# Cavia porcellus UGDH, UDP-glucose 6-dehydrogenase

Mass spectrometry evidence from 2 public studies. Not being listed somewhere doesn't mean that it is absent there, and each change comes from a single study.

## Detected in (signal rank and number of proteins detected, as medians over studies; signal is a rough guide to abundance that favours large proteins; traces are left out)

sclera	#590 of 6100 (1 study)
choroid	#1100 of 6700 (1 study)
retina	#3200 of 6600 (1 study)

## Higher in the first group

left ventricle free wall of guinea pig hearts | aortic constriction plus isoproterenol heart failure vs sham control | 1.6× (n=4)